Title: Nexilin (NEXN) in Homo sapiens (entries 1 to 282 of 565)

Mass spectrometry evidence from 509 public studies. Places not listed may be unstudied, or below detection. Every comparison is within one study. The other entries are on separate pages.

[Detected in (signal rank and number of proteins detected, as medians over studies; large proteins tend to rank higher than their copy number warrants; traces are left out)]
- HFFF2 cells  no. 130 of 6700 (1 study)
- Hs 578T cells  no. 130 of 5600 (2 studies, 57 to 200)
- blood platelets  no. 96 of 2600 (4 studies, 63 to 260)
- MRC-5 cells (Homo sapiens with Simian adenovirus Y25 with Severe acute respiratory syndrome coronavirus 2)  no. 180 of 5900 (1 study)
- astrocytes (Homo sapiens with Severe acute respiratory syndrome coronavirus 2)  no. 190 of 5600 (1 study)
- fibroblasts (Homo sapiens with Human betaherpesvirus 5)  no. 210 of 6900 (1 study)
- valve interstitial cells  no. 230 of 7600 (1 study)
- astrocytes (Homo sapiens with Human immunodeficiency virus 1 with Severe acute respiratory syndrome coronavirus 2)  no. 200 of 5600 (1 study)
- fibroblasts (Homo sapiens with Murine respirovirus)  no. 260 of 7300 (1 study)
- platelets  no. 200 of 3100 (7 studies, 68 to 1400)
- myotubes  no. 190 of 2500 (3 studies, 180 to 510)
- iPSC-derived cardioids  no. 310 of 4600 (1 study)
- mesangial cells  no. 380 of 6800 (1 study)
- hESC-derived organoids  no. 410 of 7200 (1 study)
- foreskin fibroblasts  no. 340 of 4900 (2 studies, 220 to 470)
- osteoblasts  no. 430 of 7100 (1 study)
- HFFF-TERT fibroblasts (Homo sapiens with Human betaherpesvirus 5)  no. 430 of 7000 (2 studies, 310 to 540)
- hepatic stellate cells  no. 420 of 6400 (1 study)
- HFFF-TERT fibroblasts  no. 450 of 6900 (2 studies, 220 to 690)
- HFFF-TERT fibroblasts (Homo sapiens with Vaccinia virus)  no. 480 of 6900 (2 studies, 200 to 750)
- ARPE-19 cells  no. 560 of 8300 (1 study)
- peripheral blood mononuclear cells  no. 490 of 6300 (3 studies, 160 to 1400)
- myoblasts (Homo sapiens with Zika virus)  no. 360 of 3300 (1 study)
- cardiac organoids  no. 460 of 5200 (2 studies, 380 to 540)
- osteosarcoma cells  no. 540 of 7100 (1 study)
- iPSC-derived cardiomyocytes  no. 440 of 4600 (8 studies, middle half 330 to 1300)
- left atrial appendage  no. 310 of 2200 (1 study)
- infrarenal aorta  no. 330 of 2300 (1 study)
- kidney tubular epithelial cells  no. 660 of 9200 (1 study)
- proximal tubular epithelial cells  no. 550 of 6400 (1 study)
- cancer-associated fibroblasts  no. 570 of 6700 (2 studies, 250 to 880)
- thoracic aorta  no. 620 of 6800 (1 study)
- interventricular septum  no. 560 of 5400 (1 study)
- SGBS preadipocytes  no. 390 of 2600 (1 study)
- synovial fibroblasts  no. 490 of 4100 (2 studies, 210 to 770)
- WI-38 cells  no. 410 of 2500 (1 study)
- iPSC-derived astrocytes (Homo sapiens with JC polyomavirus)  no. 760 of 7600 (1 study)
- right atrium  no. 650 of 5200 (2 studies, 390 to 920)
- iPSC-derived cardiac cells  no. 750 of 6800 (1 study)
- TIG-3 cells  no. 760 of 6700 (1 study)
- left ventricle  no. 660 of 5000 (5 studies, 600 to 1200)
- 1BR3-hTERT cells  no. 800 of 7400 (1 study)
- podocytes  no. 510 of 2900 (1 study)
- bone marrow mesenchymal stromal cells  no. 670 of 4800 (2 studies, 520 to 820)
- iPSC-derived retinal pigment epithelium  no. 840 of 7600 (1 study)
- cardiac microtissue  no. 560 of 3300 (1 study)
- colon submucosa/wall  no. 530 of 3000 (1 study)
- muscle-tendon tissue  no. 530 of 3000 (1 study)
- MRC-5 cells  no. 580 of 3500 (3 studies, 210 to 1300)
- coronary artery smooth muscle cells  no. 600 of 3600 (2 studies, 560 to 640)
- umbilical artery  no. 230 of 500 (1 study)
- carotid atherosclerotic plaque  no. 570 of 3000 (2 studies, 180 to 950)
- myoblasts  no. 540 of 2700 (2 studies, 380 to 700)
- femoral artery  no. 640 of 3600 (1 study)
- SNU-423 cells  no. 870 of 6600 (1 study)
- brown adipocytes  no. 600 of 3100 (1 study)
- astrocytes  no. 760 of 4800 (2 studies, 120 to 1400)
- skeletal muscle fibers  no. 510 of 2200 (7 studies, 380 to 1700)
- BJ-5ta cells  no. 900 of 6400 (1 study)
- heart  no. 600 of 2800 (5 studies, 360 to 1000)
- fibroblastic foci  no. 600 of 2700 (1 study)
- dental pulp stem cells  no. 760 of 4400 (1 study)
- mitral valve  no. 500 of 1900 (2 studies, 370 to 630)
- myocardium  no. 620 of 2800 (1 study)
- coronary artery  no. 350 of 880 (1 study)
- hTERT RPE-1 cells  no. 1000 of 7100 (3 studies, 320 to 1500)
- gingival fibroblasts (Homo sapiens with Human alphaherpesvirus 1)  no. 850 of 5200 (1 study)
- fibroblasts (Homo sapiens with human cytomegalovirus)  no. 970 of 6600 (1 study)
- SK-MEL-147 cells  no. 1100 of 8000 (1 study)
- mesenchymal stem cells  no. 830 of 4800 (4 studies, 560 to 1200)
- skeletal muscle interstitial fluid  no. 240 of 380 (1 study)
- testis  no. 920 of 5700 (1 study)
- cortex-derived Silk-Ovarioids  no. 300 of 580 (1 study)
- medulla-derived Silk-Ovarioids  no. 310 of 580 (1 study)
- left ventricle myocardium  no. 690 of 2800 (1 study)
- HFF-1 cells (Homo sapiens with Human betaherpesvirus 5)  no. 920 of 5100 (1 study)
- stem cell-derived cardiomyocyte aggregates  no. 820 of 4000 (1 study)
- liver spheroids  no. 1000 of 5900 (1 study)
- heart left ventricle  no. 740 of 3100 (5 studies, 170 to 1200)
- bone marrow mesenchymal stem cells  no. 990 of 5500 (2 studies, 770 to 1200)
- type 2 skeletal muscle fibers  no. 580 of 1900 (1 study)
- pancreatic tumor stroma  no. 590 of 1900 (1 study)
- pericytes (Homo sapiens with Human immunodeficiency virus 1 with Severe acute respiratory syndrome coronavirus 2)  no. 1100 of 6500 (1 study)
- pericytes (Homo sapiens with Severe acute respiratory syndrome coronavirus 2)  no. 1100 of 6500 (1 study)
- HFFF2 cells (Homo sapiens with Human betaherpesvirus 5)  no. 1200 of 6800 (1 study)
- melanoma  no. 1200 of 7300 (1 study)
- tumor  no. 1100 of 6200 (1 study)
- left atrium  no. 1100 of 5300 (1 study)
- pancreatic neuroendocrine neoplasm  no. 1200 of 7000 (1 study)
- PEO1 cells  no. 1200 of 6300 (1 study)
- HFF-1 cells (Homo sapiens with Monkeypox virus)  no. 810 of 3000 (1 study)
- type 1 skeletal muscle fibers  no. 640 of 1900 (1 study)
- GAMG cells  no. 1200 of 7000 (2 studies, 480 to 2000)
- synovial membrane  no. 1200 of 7000 (1 study)
- blastocyst  no. 1100 of 5800 (1 study)
- LM2 cells  no. 1300 of 7400 (1 study)
- iPSC-derived endothelial cells  no. 1300 of 6700 (1 study)
- pancreatic tumor  no. 1100 of 5100 (4 studies, 310 to 1300)
- pancreatic stroma  no. 710 of 2000 (1 study)
- soleus muscle  no. 1100 of 4700 (2 studies, 690 to 1500)
- RH36 cells  no. 1000 of 4300 (1 study)
- chorionic villus  no. 410 of 680 (1 study)
- exocrine pancreas parenchyma  no. 790 of 2500 (1 study)
- cholangiocytes  no. 1400 of 7500 (1 study)
- fibroblasts  no. 1200 of 5700 (6 studies, 130 to 1800)
- HSMM-C3 cells  no. 1000 of 4100 (1 study)
- mural thrombus  no. 690 of 1700 (1 study)
- germinal vesicle oocytes  no. 1300 of 6000 (1 study)
- HFF-1 cells  no. 1200 of 4700 (4 studies, 590 to 2300)
- RPE1 cells  no. 1000 of 3800 (4 studies, 640 to 1300)
- meibomian gland carcinoma cells  no. 1000 of 3800 (1 study)
- pericytes  no. 1400 of 6500 (1 study)
- bone marrow stromal stem cells  no. 1100 of 3700 (1 study)
- meninges  no. 860 of 2400 (1 study)
- RCC4 cells  no. 1400 of 6300 (1 study)
- HK-2 cells (Homo sapiens with Severe acute respiratory syndrome coronavirus 2)  no. 1200 of 4300 (1 study)
- lung  no. 980 of 3100 (7 studies, 530 to 2100)
- skeletal muscle  no. 830 of 2200 (15 studies, middle half 740 to 940)
- giant cell tumor of bone cells  no. 1500 of 7000 (1 study)
- renal proximal tubular epithelial cells (Homo sapiens with BK polyomavirus)  no. 1600 of 7500 (1 study)
- SCC13 cells  no. 1200 of 4400 (1 study)
- renal proximal tubular epithelial cells  no. 1600 of 7500 (1 study)
- intestine  no. 860 of 2200 (1 study)
- KGN cells  no. 1200 of 4100 (3 studies, 1100 to 1300)
- carotid artery  no. 890 of 2200 (1 study)
- skin fibroblasts  no. 1300 of 4300 (8 studies, middle half 720 to 1800)
- cardiac fibroblasts  no. 1100 of 3200 (2 studies, 720 to 1500)
- RPTEC/TERT1 cells  no. 1100 of 3300 (2 studies, 910 to 1300)
- HFFF-TERT fibroblasts (Homo sapiens with human cytomegalovirus)  no. 1500 of 5800 (1 study)
- right atrial appendage  no. 1200 of 3900 (1 study)
- AC16 cells (Homo sapiens with Severe acute respiratory syndrome coronavirus 2)  no. 1300 of 4400 (1 study)
- hCMEC/D3 cells  no. 1500 of 5500 (2 studies, 1400 to 1600)
- pleura  no. 1500 of 5500 (1 study)
- dermal fibroblasts  no. 1500 of 5700 (9 studies, middle half 1000 to 1800)
- KURAMOCHI cells  no. 1400 of 5100 (1 study)
- tumor pericytes  no. 1500 of 5600 (1 study)
- A-498 cells  no. 1500 of 5300 (2 studies, 730 to 2200)
- Purkinje cells  no. 1200 of 3400 (1 study)
- menstrual blood-derived mesenchymal stem cells  no. 740 of 1300 (1 study)
- lymph node perfusate  no. 810 of 1500 (1 study)
- iPSC-derived astrocytes  no. 1800 of 6800 (4 studies, 690 to 2700)
- olfactory neuroepithelial cells  no. 1200 of 2900 (1 study)
- N/TERT-1 keratinocytes  no. 1800 of 6900 (1 study)
- keratinocytes  no. 1400 of 4400 (2 studies, 520 to 2400)
- prostate  no. 1100 of 2500 (2 studies, 670 to 1500)
- Tig120 fibroblasts  no. 1300 of 3500 (1 study)
- urinary bladder  no. 1500 of 4600 (1 study)
- nasal mucosa  no. 1400 of 4000 (1 study)
- coronary artery endothelial cells  no. 1300 of 3400 (2 studies)
- 2-cell embryo  no. 1800 of 6100 (1 study)
- 3D bone model  no. 1300 of 3300 (1 study)
- DAOY cells  no. 1900 of 7000 (1 study)
- intermediate monocytes  no. 1500 of 4100 (1 study)
- BLM cells  no. 2000 of 7700 (1 study)
- visceral adipose tissue  no. 1100 of 2400 (2 studies, 1000 to 1200)
- subcutaneous adipose tissue  no. 1500 of 3900 (2 studies, 1100 to 1800)
- ES-2 cells  no. 1600 of 4800 (1 study)
- dermal microvascular endothelial cells  no. 1900 of 6500 (1 study)
- 1321N1 cells  no. 2400 of 11000 (1 study)
- aortic smooth muscle cells  no. 1700 of 5300 (1 study)
- monocytes  no. 1300 of 3000 (1 study)
- colon  no. 1600 of 4800 (3 studies, 1100 to 3000)
- SNU-387 cells  no. 1900 of 6300 (2 studies, 940 to 2800)
- U2OS cells  no. 2000 of 6600 (11 studies, middle half 1600 to 2600)
- PANC-1 and stellate cell co-culture  no. 1100 of 2200 (1 study)
- LPS141 cells  no. 2000 of 6600 (1 study)
- adipose-derived stem cells  no. 1400 of 3100 (1 study)
- HMC3 cells  no. 2200 of 8100 (2 studies, 1400 to 3100)
- OV231 cells  no. 2100 of 7200 (1 study)
- MDA-MB-231 cells  no. 1800 of 4900 (19 studies, middle half 1200 to 2800)
- midbrain organoids  no. 2000 of 6300 (1 study)
- aortic valve  no. 1600 of 3800 (1 study)
- SK-N-SH cells (Homo sapiens with Severe acute respiratory syndrome coronavirus 2)  no. 1800 of 4600 (1 study)
- HUVEC  no. 2100 of 6500 (3 studies, 970 to 2900)
- lentoid bodies  no. 2400 of 8700 (1 study)
- cytotrophoblast progenitor cells  no. 1400 of 2900 (1 study)
- trophectoderm stem cells  no. 1500 of 3000 (1 study)
- adrenal gland  no. 2200 of 6900 (2 studies)
- kidney tubulointerstitium  no. 2200 of 6800 (1 study)
- OVCAR-3 cells  no. 2300 of 7300 (1 study)
- MDA-MB-436 cells  no. 1100 of 1600 (1 study)
- skeletal muscle myotubes  no. 1600 of 3400 (2 studies, 1200 to 2000)
- occipital artery  no. 1800 of 4200 (1 study)
- olfactory mucosa  no. 1600 of 3300 (1 study)
- HT-1080 cells  no. 2600 of 8500 (2 studies, 2000 to 3200)
- ACHN cells  no. 1700 of 3400 (1 study)
- liver sinusoidal endothelial cells  no. 2400 of 6800 (1 study)
- luminal progenitor cells  no. 2300 of 5800 (1 study)
- retinal pigment epithelium  no. 2500 of 7100 (1 study)
- Hep3B2.1-7 cells  no. 2400 of 6600 (1 study)
- spleen  no. 1700 of 3200 (1 study)
- pancreatic stellate cells  no. 1600 of 2600 (2 studies, 300 to 2800)
- metastatic pancreatic ductal adenocarcinoma tumor  no. 2500 of 7000 (1 study)
- 786-O cells  no. 1400 of 2200 (1 study)
- bone marrow mesenchymal progenitor cells  no. 1800 of 3500 (1 study)
- Huh7 cells  no. 3000 of 9000 (4 studies, 1400 to 4300)
- BJ fibroblasts  no. 1600 of 2500 (1 study)
- HPNE cells  no. 2200 of 4900 (1 study)
- lung tumor  no. 2600 of 6600 (3 studies, 2200 to 2800)
- amniotic fluid cells  no. 1600 of 2700 (1 study)
- kidney cortex  no. 2500 of 6200 (1 study)
- ERα-CALUX cells  no. 2200 of 4700 (1 study)
- iPSC-derived myoblasts  no. 2500 of 5700 (1 study)
- perirhinal cortex  no. 2400 of 4900 (1 study)
- skin  no. 2200 of 4400 (2 studies, 1500 to 2900)
- UM-UC-3 cells  no. 2400 of 5200 (1 study)
- U251 cells  no. 2300 of 4500 (2 studies, 2200 to 2400)
- colon mucosa  no. 2100 of 3700 (4 studies, 1300 to 2900)
- WPMY-1 cells  no. 1900 of 3100 (1 study)
- embryoid bodies  no. 2900 of 7200 (1 study)
- glioblastoma cells  no. 3300 of 8700 (2 studies, 2300 to 4300)
- NCI-H1975 cells  no. 3100 of 7900 (1 study)
- kidney  no. 2300 of 4200 (4 studies, 1000 to 2800)
- PANC-1 cells  no. 3200 of 7800 (3 studies, 2500 to 3900)
- MFM223 and MDA-MB-231 cells  no. 3100 of 6900 (1 study)
- SUM159PT cells  no. 3000 of 6400 (1 study)
- NCI-H1650 cells  no. 2200 of 3300 (1 study)
- IMR-90 cells  no. 3200 of 7500 (1 study)
- NCI-H838 cells  no. 2100 of 3100 (1 study)
- pancreas  no. 3000 of 6400 (2 studies, 1600 to 4400)
- placenta barrier model  no. 3200 of 7000 (1 study)
- breast  no. 3100 of 6600 (2 studies, 2000 to 4100)
- HEK293 cells  no. 3400 of 8100 (7 studies, 1200 to 5300)
- OV81.2 cells  no. 3200 of 7200 (1 study)
- VL-17A cells  no. 3000 of 6100 (1 study)
- MDA-MB-468 cells  no. 4000 of 11000 (1 study)
- T24 cells  no. 3400 of 7700 (2 studies, 2600 to 4200)
- PEER cells  no. 2200 of 3400 (1 study)
- umbilical vein endothelial cells  no. 3000 of 6200 (2 studies, 2200 to 3900)
- bone marrow plasma cells  no. 3000 of 5900 (1 study)
- SK-OV-3 cells  no. 2700 of 4900 (1 study)
- colorectal tumor  no. 3100 of 6100 (3 studies, 1700 to 3600)
- temporal artery  no. 2600 of 4200 (1 study)
- kidney tubules  no. 2800 of 5000 (1 study)
- esophagus  no. 3100 of 5900 (2 studies, 2900 to 3300)
- embryonic stem cells  no. 3800 of 9300 (2 studies, 2700 to 5000)
- DKFZ-BT66 cells  no. 3000 of 5700 (1 study)
- liver metastasis  no. 3400 of 7000 (1 study)
- thyroid gland  no. 2500 of 4000 (1 study)
- cancer cell lines  no. 3300 of 6900 (2 studies, 3200 to 3400)
- THP-1 cells  no. 3100 of 5700 (2 studies, 2400 to 3800)
- Huh7 cells (Homo sapiens with Severe acute respiratory syndrome coronavirus 2)  no. 2700 of 4200 (1 study)
- RD cells  no. 3600 of 7700 (2 studies, 2800 to 4500)
- breast tumor  no. 3400 of 6700 (1 study)
- PC-3 cells  no. 3500 of 7000 (4 studies, 2800 to 6000)
- MDA-MB-231-LM2 cells  no. 3200 of 5600 (1 study)
- induced hepatocytes  no. 3200 of 5900 (1 study)
- ovarian tumor  no. 3500 of 6800 (2 studies, 3100 to 4000)
- brain microvascular endothelial cells  no. 3400 of 6300 (2 studies, 2800 to 4000)
- liver endothelial cells  no. 4000 of 8400 (1 study)
- lung microvascular endothelial cells  no. 2900 of 4600 (1 study)
- HEK293T cells  no. 3700 of 7300 (6 studies, 2400 to 5100)
- T-REx-293 cells  no. 4100 of 8900 (1 study)
- pancreatic islets  no. 3200 of 5200 (2 studies, 1800 to 4600)
- LX-2 cells  no. 3800 of 7300 (2 studies, 2700 to 4900)
- cultured breast cell line  no. 3700 of 6900 (1 study)
- hippocampus  no. 3300 of 5300 (1 study)
- CaOV3 cells  no. 3200 of 5000 (1 study)
- HepG2 cells  no. 4100 of 8200 (1 study)
- blood outgrowth endothelial cells  no. 4100 of 8300 (1 study)
- aortic endothelial cells  no. 4200 of 8600 (1 study)
- Flp-In T-REx 293 cells  no. 4200 of 8300 (1 study)
- glioma stem cells  no. 3800 of 7000 (1 study)
- oral squamous cell carcinoma  no. 3100 of 4600 (1 study)
- K029A cells  no. 3700 of 6300 (1 study)
- urothelial cells  no. 4000 of 7500 (1 study)
- exocrine pancreas  no. 3800 of 6700 (1 study)
- liver  no. 3700 of 6300 (4 studies, 2500 to 3800)
- urothelial cells (Homo sapiens with BK polyomavirus)  no. 4100 of 7500 (1 study)
- A549 cells  no. 4200 of 7700 (8 studies, middle half 3600 to 5200)
- JHOC-5 cells  no. 4000 of 6900 (2 studies, 2900 to 5100)
- CA1 region of hippocampus  no. 3500 of 5300 (1 study)
- A2780 cells  no. 4300 of 7600 (2 studies, 4200 to 4300)
- OVCAR-8 cells  no. 4000 of 6600 (1 study)
- SEM cells  no. 4700 of 8100 (1 study)
- cerebral organoids  no. 4100 of 6100 (1 study)
- A549 cells (Homo sapiens with Influenza A virus)  no. 4900 of 8800 (2 studies, 3600 to 6200)
- peripheral blood leukemia cells  no. 4000 of 5800 (1 study)
- pancreatic cancer cells  no. 4200 of 6300 (1 study)
- A375 cells  no. 4600 of 7400 (2 studies, 4000 to 5200)
- HAP1 cells  no. 4900 of 8300 (2 studies, 4600 to 5100)
- induced pluripotent stem cells  no. 4800 of 7800 (5 studies, 3600 to 5300)